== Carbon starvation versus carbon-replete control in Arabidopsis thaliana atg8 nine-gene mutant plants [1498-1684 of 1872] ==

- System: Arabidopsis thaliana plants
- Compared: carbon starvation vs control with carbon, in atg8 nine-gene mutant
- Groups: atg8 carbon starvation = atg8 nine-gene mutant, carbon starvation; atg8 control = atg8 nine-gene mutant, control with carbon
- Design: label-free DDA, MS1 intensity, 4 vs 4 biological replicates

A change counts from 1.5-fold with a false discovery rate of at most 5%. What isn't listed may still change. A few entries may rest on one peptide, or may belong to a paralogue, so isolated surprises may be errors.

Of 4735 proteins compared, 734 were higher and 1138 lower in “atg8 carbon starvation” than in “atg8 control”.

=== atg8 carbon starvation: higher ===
{"gene_or_accession": "PDC1", "protein_name": "Pyruvate decarboxylase 1", "factor": "1.5×"}
{"gene_or_accession": "SCPL29", "protein_name": "Serine carboxypeptidase-like 29", "factor": "1.5×"}
{"gene_or_accession": "AT1G71920.6", "protein_name": "HISTIDINE BIOSYNTHESIS 6B", "factor": "1.5×"}
{"gene_or_accession": "RFS5", "protein_name": "Probable galactinol--sucrose galactosyltransferase 5", "factor": "1.5×"}
{"gene_or_accession": "LOG8", "protein_name": "Cytokinin riboside 5'-monophosphate phosphoribohydrolase LOG8", "factor": "1.5×"}
{"gene_or_accession": "CYS6", "protein_name": "Cysteine proteinase inhibitor 6", "factor": "1.5×"}
{"gene_or_accession": "At4g09620", "protein_name": "Uncharacterized protein At4g09620", "factor": "1.5×"}
{"gene_or_accession": "At4g16260", "protein_name": "Probable glucan endo-1,3-beta-glucosidase At4g16260", "factor": "1.5×"}
{"gene_or_accession": "At5g14590", "protein_name": "Isocitrate dehydrogenase [NADP], chloroplastic/mitochondrial", "factor": "1.5×"}
{"gene_or_accession": "At1g03350", "protein_name": "BSD domain-containing protein", "factor": "1.5×"}

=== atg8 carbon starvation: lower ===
{"symbol": "SP1L3", "description": "Protein SPIRAL1-like 3", "factor": "1.9×"}
{"symbol": "At2g23090", "description": "Uncharacterized protein At2g23090", "factor": "1.9×"}
{"symbol": "At3g46220", "description": "E3 UFM1-protein ligase 1 homolog", "factor": "1.9×"}
{"symbol": "APS2", "description": "ATP sulfurylase 2", "factor": "1.9×"}
{"symbol": "At5g26880", "description": "AGAMOUS-like 26", "factor": "1.9×"}
{"symbol": "PP7", "description": "Serine/threonine-protein phosphatase 7", "factor": "1.9×"}
{"symbol": "At3g16530", "description": "Lectin-like protein At3g16530", "factor": "1.9×"}
{"symbol": "FMOGS-OX3", "description": "Flavin-containing monooxygenase FMO GS-OX3", "factor": "1.9×"}
{"symbol": "LRR2", "description": "Leucine-rich repeat protein 2", "factor": "1.9×"}
{"symbol": "ECA4", "description": "Calcium-transporting ATPase 4, endoplasmic reticulum-type", "factor": "1.9×"}
{"symbol": "At4g30140", "description": "GDSL esterase/lipase At4g30140", "factor": "1.9×"}
{"symbol": "AGD9", "description": "Probable ADP-ribosylation factor GTPase-activating protein AGD9", "factor": "1.9×"}
{"symbol": "CLPC2", "description": "Chaperone protein ClpC2, chloroplastic", "factor": "1.9×"}
{"symbol": "At5g06660", "description": "Calcium load-activated calcium channel", "factor": "1.9×"}
{"symbol": "At5g02890", "description": "HXXXD-type acyl-transferase family protein", "factor": "1.9×"}
{"symbol": "IGMT4", "description": "Indole glucosinolate O-methyltransferase 4", "factor": "1.9×"}
{"symbol": "At1g10590", "description": "At1g10590/F20B24_1", "factor": "1.9×"}
{"symbol": "TSN1", "description": "Ribonuclease TUDOR 1", "factor": "1.9×"}
{"symbol": "At2g12550", "description": "homolog of human NUB1", "factor": "1.9×"}
{"symbol": "TIF3E1", "description": "Eukaryotic translation initiation factor 3 subunit E", "factor": "1.9×"}
{"symbol": "At4g18905", "description": "Transducin/WD40 repeat-like superfamily protein", "factor": "1.9×"}
{"symbol": "OEP24B", "description": "Outer envelope pore protein 24B, chloroplastic", "factor": "1.9×"}
{"symbol": "CAO", "description": "Signal recognition particle 43 kDa protein, chloroplastic", "factor": "1.9×"}
{"symbol": "At1g55980", "description": "FAD/NAD(P)-binding oxidoreductase family protein", "factor": "1.9×"}
{"symbol": "BHLH79", "description": "Transcription factor bHLH79", "factor": "1.9×"}
{"symbol": "QUA3", "description": "Probable pectin methyltransferase QUA3", "factor": "1.9×"}
{"symbol": "At1g78150", "description": "(thale cress) hypothetical protein", "factor": "1.9×"}
{"symbol": "AT5G08540.1", "description": "", "factor": "1.9×"}
{"symbol": "VPS60-1", "description": "Vacuolar protein sorting-associated protein 60.1", "factor": "1.9×"}
{"symbol": "YCF54", "description": "Protein YCF54, chloroplastic", "factor": "1.9×"}
{"symbol": "TET3", "description": "Tetraspanin-3", "factor": "1.9×"}
{"symbol": "EIF(ISO)4G1", "description": "Eukaryotic translation initiation factor isoform 4G-1", "factor": "1.9×"}
{"symbol": "CSLB2", "description": "Cellulose synthase-like protein B2", "factor": "1.9×"}
{"symbol": "TSN2", "description": "Ribonuclease TUDOR 2", "factor": "1.9×"}
{"symbol": "APA2", "description": "Aspartic proteinase A2", "factor": "1.9×"}
{"symbol": "MENB", "description": "1,4-dihydroxy-2-naphthoyl-CoA synthase, peroxisomal", "factor": "1.9×"}
{"symbol": "ISA3", "description": "Isoamylase 3, chloroplastic", "factor": "1.9×"}
{"symbol": "BETAA-AD", "description": "Beta-adaptin-like protein A", "factor": "1.9×"}
{"symbol": "AT3G24560.2", "description": "RASPBERRY 3", "factor": "1.9×"}
{"symbol": "TRZ2", "description": "tRNase Z TRZ2, chloroplastic", "factor": "1.9×"}
{"symbol": "MSI3", "description": "WD-40 repeat-containing protein MSI3", "factor": "1.9×"}
{"symbol": "CATHB2", "description": "Cathepsin B-like protease 2", "factor": "1.9×"}
{"symbol": "UPF1", "description": "Regulator of nonsense transcripts 1 homolog", "factor": "1.9×"}
{"symbol": "ASK4", "description": "SKP1-like protein 4", "factor": "1.9×"}
{"symbol": "AT4G10060.2", "description": "GlcCer-degrading enzyme (glucosylceramidase) 3", "factor": "1.9×"}
{"symbol": "CML10", "description": "Calmodulin-like protein 10", "factor": "1.9×"}
{"symbol": "At1g76010", "description": "Uncharacterized protein At1g76010", "factor": "1.9×"}
{"symbol": "CB5LP", "description": "Cytochrome B5-like protein", "factor": "1.9×"}
{"symbol": "PHT4;4", "description": "Ascorbate transporter, chloroplastic", "factor": "1.9×"}
{"symbol": "At2g35605", "description": "(thale cress) hypothetical protein", "factor": "1.9×"}
{"symbol": "SCAMP3", "description": "Secretory carrier-associated membrane protein 3", "factor": "1.9×"}
{"symbol": "MCM5", "description": "DNA replication licensing factor MCM5", "factor": "1.9×"}
{"symbol": "OEP80", "description": "Outer envelope protein 80, chloroplastic", "factor": "1.9×"}
{"symbol": "At4g01883", "description": "Coenzyme Q-binding protein COQ10 START domain-containing protein", "factor": "1.9×"}
{"symbol": "MIND1", "description": "Septum site-determining protein minD homolog, chloroplastic", "factor": "1.9×"}
{"symbol": "SAE1A", "description": "SUMO-activating enzyme subunit 1A", "factor": "1.9×"}
{"symbol": "MAP65-1", "description": "65-kDa microtubule-associated protein 1", "factor": "1.9×"}
{"symbol": "At5g66720", "description": "Probable protein phosphatase 2C 80", "factor": "1.9×"}
{"symbol": "At1g04170", "description": "eukaryotic translation initiation factor 2 gamma subunit", "factor": "1.9×"}
{"symbol": "COPT5", "description": "Copper transporter 5", "factor": "1.9×"}
{"symbol": "At5g06830", "description": "CDK5RAP3 protein homolog", "factor": "1.8×"}
{"symbol": "At2g43620", "description": "Endochitinase At2g43620", "factor": "1.8×"}
{"symbol": "At1g27530", "description": "Ubiquitin-fold modifier-conjugating enzyme 1", "factor": "1.8×"}
{"symbol": "TIC110", "description": "Protein TIC110, chloroplastic", "factor": "1.8×"}
{"symbol": "petA", "description": "Cytochrome f", "factor": "1.8×"}
{"symbol": "CSP41B", "description": "Chloroplast stem-loop binding protein of 41 kDa b, chloroplastic", "factor": "1.8×"}
{"symbol": "AT5G42150.1", "description": "", "factor": "1.8×"}
{"symbol": "VHA-a3", "description": "V-type proton ATPase subunit a3", "factor": "1.8×"}
{"symbol": "BIG3", "description": "Brefeldin A-inhibited guanine nucleotide-exchange protein 3", "factor": "1.8×"}
{"symbol": "CRR6", "description": "Protein CHLORORESPIRATORY REDUCTION 6, chloroplastic", "factor": "1.8×"}
{"symbol": "RMD5", "description": "Protein RMD5 homolog", "factor": "1.8×"}
{"symbol": "SAM1", "description": "S-adenosylmethionine synthase 1", "factor": "1.8×"}
{"symbol": "AGAL2", "description": "Alpha-galactosidase 2", "factor": "1.8×"}
{"symbol": "MAG5", "description": "Protein transport protein SEC16A homolog", "factor": "1.8×"}
{"symbol": "At4g33500", "description": "Probable protein phosphatase 2C 62", "factor": "1.8×"}
{"symbol": "APG3", "description": "Peptide chain release factor APG3, chloroplastic", "factor": "1.8×"}
{"symbol": "FTSH10", "description": "ATP-dependent zinc metalloprotease FTSH 10, mitochondrial", "factor": "1.8×"}
{"symbol": "At4g38890", "description": "tRNA-dihydrouridine(47) synthase [NAD(P)(+)]-like", "factor": "1.8×"}
{"symbol": "ELP1", "description": "Elongator complex protein 1", "factor": "1.8×"}
{"symbol": "At1g02460", "description": "(thale cress) hypothetical protein", "factor": "1.8×"}
{"symbol": "CCD1", "description": "Carotenoid 9,10(9',10')-cleavage dioxygenase 1", "factor": "1.8×"}
{"symbol": "VHA-d1", "description": "V-type proton ATPase subunit d1", "factor": "1.8×"}
{"symbol": "HDT2", "description": "Histone deacetylase HDT2", "factor": "1.8×"}
{"symbol": "At1g31730", "description": "AP-4 complex subunit epsilon", "factor": "1.8×"}
{"symbol": "At1g26690", "description": "Transmembrane emp24 domain-containing protein p24delta9", "factor": "1.8×"}
{"symbol": "TIC55", "description": "Protein TIC 55, chloroplastic", "factor": "1.8×"}
{"symbol": "At1g48460", "description": "Uncharacterized protein", "factor": "1.8×"}
{"symbol": "PGR5", "description": "Protein PROTON GRADIENT REGULATION 5, chloroplastic", "factor": "1.8×"}
{"symbol": "At3g52390", "description": "At3g52390", "factor": "1.8×"}
{"symbol": "At5g36230", "description": "ARM repeat superfamily protein", "factor": "1.8×"}
{"symbol": "FKBP16-3", "description": "Peptidyl-prolyl cis-trans isomerase FKBP16-3, chloroplastic", "factor": "1.8×"}
{"symbol": "ADT2", "description": "Arogenate dehydratase/prephenate dehydratase 2, chloroplastic", "factor": "1.8×"}
{"symbol": "AT1G34220.1", "description": "", "factor": "1.8×"}
{"symbol": "BRR2A", "description": "DExH-box ATP-dependent RNA helicase DExH12", "factor": "1.8×"}
{"symbol": "NCBP", "description": "Eukaryotic translation initiation factor NCBP", "factor": "1.8×"}
{"symbol": "At4g12340", "description": "AT4g12340/T4C9_180", "factor": "1.8×"}
{"symbol": "PDIL5-2", "description": "Protein disulfide-isomerase 5-2", "factor": "1.8×"}
{"symbol": "RIBA2", "description": "Monofunctional riboflavin biosynthesis protein RIBA 2, chloroplastic", "factor": "1.8×"}
{"symbol": "At1g28660", "description": "GDSL esterase/lipase At1g28660", "factor": "1.8×"}
{"symbol": "At2g19870", "description": "rRNA methyltransferase 1, mitochondrial", "factor": "1.8×"}
{"symbol": "VTE3", "description": "2-methyl-6-phytyl-1,4-hydroquinone methyltransferase, chloroplastic", "factor": "1.8×"}
{"symbol": "At1g20760", "description": "Arabidopsis thaliana EH domain containing protein 1", "factor": "1.8×"}
{"symbol": "GGR", "description": "Heterodimeric geranylgeranyl pyrophosphate synthase small subunit, chloroplastic", "factor": "1.8×"}
{"symbol": "TPR1", "description": "Topless-related protein 1", "factor": "1.8×"}
{"symbol": "At2g28360", "description": "SIT4 phosphatase-associated family protein", "factor": "1.8×"}
{"symbol": "PDIL2-2", "description": "Protein disulfide-isomerase like 2-2", "factor": "1.8×"}
{"symbol": "AT2G46890", "description": "Oxidoreductase", "factor": "1.8×"}
{"symbol": "At5g15320", "description": "ATP synthase E chain", "factor": "1.8×"}
{"symbol": "OST1B", "description": "Dolichyl-diphosphooligosaccharide--protein glycosyltransferase subunit 1B", "factor": "1.8×"}
{"symbol": "At5g64830", "description": "Programmed cell death protein 2 C-terminal domain-containing protein", "factor": "1.8×"}
{"symbol": "ALDH3F1", "description": "Aldehyde dehydrogenase family 3 member F1", "factor": "1.8×"}
{"symbol": "AT1G19140.2", "description": "", "factor": "1.8×"}
{"symbol": "At3g11710", "description": "Lysine--tRNA ligase, cytoplasmic", "factor": "1.8×"}
{"symbol": "At3g45190", "description": "SIT4 phosphatase-associated family protein", "factor": "1.8×"}
{"symbol": "At3g07030", "description": "Alba DNA/RNA-binding protein", "factor": "1.8×"}
{"symbol": "WIN1", "description": "Acetylornithine aminotransferase, chloroplastic/mitochondrial", "factor": "1.8×"}
{"symbol": "At5g26110", "description": "non-specific serine/threonine protein kinase", "factor": "1.8×"}
{"symbol": "AT3G11070.1", "description": "", "factor": "1.8×"}
{"symbol": "ABH1", "description": "Nuclear cap-binding protein subunit 1", "factor": "1.8×"}
{"symbol": "RBG2", "description": "Glycine-rich RNA-binding protein 2, mitochondrial", "factor": "1.8×"}
{"symbol": "PRS1", "description": "Ribose-phosphate pyrophosphokinase 1, chloroplastic", "factor": "1.8×"}
{"symbol": "AT1G03110.1", "description": "tRNA modification 82", "factor": "1.8×"}
{"symbol": "CYTC-2", "description": "Cytochrome c-2", "factor": "1.8×"}
{"symbol": "CCOAOMT1", "description": "Caffeoyl-CoA O-methyltransferase 1", "factor": "1.8×"}
{"symbol": "PMD2", "description": "Peroxisomal and mitochondrial division factor 2", "factor": "1.8×"}
{"symbol": "At1g09150", "description": "(thale cress) hypothetical protein", "factor": "1.8×"}
{"symbol": "ADF4", "description": "Actin-depolymerizing factor 4", "factor": "1.8×"}
{"symbol": "AT4G10750.1", "description": "", "factor": "1.8×"}
{"symbol": "ndhJ", "description": "NAD(P)H-quinone oxidoreductase subunit J, chloroplastic", "factor": "1.8×"}
{"symbol": "PPA4", "description": "Soluble inorganic pyrophosphatase 4", "factor": "1.8×"}
{"symbol": "accD", "description": "Acetyl-coenzyme A carboxylase carboxyl transferase subunit beta, chloroplastic", "factor": "1.8×"}
{"symbol": "STT3A", "description": "Dolichyl-diphosphooligosaccharide--protein glycosyltransferase subunit STT3A", "factor": "1.8×"}
{"symbol": "DRP2B", "description": "Dynamin-2B", "factor": "1.8×"}
{"symbol": "At1g42960", "description": "Carboxyltransferase Interactor1", "factor": "1.8×"}
{"symbol": "TIC20-II", "description": "Protein TIC 20-II, chloroplastic", "factor": "1.8×"}
{"symbol": "RH47", "description": "DEAD-box ATP-dependent RNA helicase 47, mitochondrial", "factor": "1.8×"}
{"symbol": "WPP1", "description": "WPP domain-containing protein 1", "factor": "1.8×"}
{"symbol": "AT1G29310.1", "description": "", "factor": "1.7×"}
{"symbol": "SAT5", "description": "Serine acetyltransferase 5", "factor": "1.7×"}
{"symbol": "GSA2", "description": "Glutamate-1-semialdehyde 2,1-aminomutase 2, chloroplastic", "factor": "1.7×"}
{"symbol": "ARD2", "description": "Acireductone dioxygenase 2", "factor": "1.7×"}
{"symbol": "HEME2", "description": "Uroporphyrinogen decarboxylase 2, chloroplastic", "factor": "1.7×"}
{"symbol": "METK3", "description": "S-adenosylmethionine synthase 3", "factor": "1.7×"}
{"symbol": "OST3B", "description": "Probable dolichyl-diphosphooligosaccharide--protein glycosyltransferase subunit 3B", "factor": "1.7×"}
{"symbol": "CTPA2", "description": "Carboxyl-terminal-processing peptidase 2, chloroplastic", "factor": "1.7×"}
{"symbol": "TIF3F1", "description": "Eukaryotic translation initiation factor 3 subunit F", "factor": "1.7×"}
{"symbol": "NMT2", "description": "Phosphoethanolamine N-methyltransferase 2", "factor": "1.7×"}
{"symbol": "At1g56580", "description": "SMALLER WITH VARIABLE BRANCHES", "factor": "1.7×"}
{"symbol": "At1g65270", "description": "ER membrane protein complex subunit 10", "factor": "1.7×"}
{"symbol": "At1g17220", "description": "Translation initiation factor IF-2, chloroplastic", "factor": "1.7×"}
{"symbol": "CML42", "description": "Calcium-binding protein CML42", "factor": "1.7×"}
{"symbol": "FBA1", "description": "Fructose-bisphosphate aldolase 1, chloroplastic", "factor": "1.7×"}
{"symbol": "NAPRT1", "description": "Nicotinate phosphoribosyltransferase 1", "factor": "1.7×"}
{"symbol": "EIF2B", "description": "Eukaryotic translation initiation factor 2 subunit beta", "factor": "1.7×"}
{"symbol": "At1g20050", "description": "Probable 3-beta-hydroxysteroid-Delta(8),Delta(7)-isomerase", "factor": "1.7×"}
{"symbol": "SECA1", "description": "Protein translocase subunit SECA1, chloroplastic", "factor": "1.7×"}
{"symbol": "At3g23510", "description": "Amine oxidase domain-containing protein", "factor": "1.7×"}
{"symbol": "At5g16400", "description": "Thioredoxin F2, chloroplastic", "factor": "1.7×"}
{"symbol": "PIP2-3", "description": "Aquaporin PIP2-3", "factor": "1.7×"}
{"symbol": "At1g55450", "description": "S-adenosyl-L-methionine-dependent methyltransferases superfamily protein", "factor": "1.7×"}
{"symbol": "NADP-ME4", "description": "NADP-dependent malic enzyme 4, chloroplastic", "factor": "1.7×"}
{"symbol": "BXL7", "description": "Probable beta-D-xylosidase 7", "factor": "1.7×"}
{"symbol": "PSBQ1", "description": "Oxygen-evolving enhancer protein 3-1, chloroplastic", "factor": "1.7×"}
{"symbol": "FTRA1", "description": "Ferredoxin-thioredoxin reductase subunit A1, chloroplastic", "factor": "1.7×"}
{"symbol": "AGD5", "description": "ADP-ribosylation factor GTPase-activating protein AGD5", "factor": "1.7×"}
{"symbol": "ATPD", "description": "ATP synthase subunit delta, chloroplastic", "factor": "1.7×"}
{"symbol": "AT3G52230.1", "description": "", "factor": "1.7×"}
{"symbol": "At1g80480", "description": "plastid transcriptionally active 17", "factor": "1.7×"}
{"symbol": "At1g78010", "description": "TrmE-type G domain-containing protein", "factor": "1.7×"}
{"symbol": "At2g21160", "description": "Translocon-associated protein subunit alpha", "factor": "1.7×"}
{"symbol": "DIT2-1", "description": "Dicarboxylate transporter 2.1, chloroplastic", "factor": "1.7×"}
{"symbol": "ERDJ2B", "description": "DnaJ protein ERDJ2B", "factor": "1.7×"}
{"symbol": "At3g02730", "description": "Thioredoxin F1, chloroplastic", "factor": "1.7×"}
{"symbol": "At2g25355", "description": "Ribosomal RNA-processing protein 40", "factor": "1.7×"}
{"symbol": "At4g21105", "description": "Cytochrome-c oxidase/ electron carrier", "factor": "1.7×"}
{"symbol": "GATA", "description": "Glutamyl-tRNA(Gln) amidotransferase subunit A, chloroplastic/mitochondrial", "factor": "1.7×"}
{"symbol": "APL3", "description": "Glucose-1-phosphate adenylyltransferase large subunit 3, chloroplastic", "factor": "1.7×"}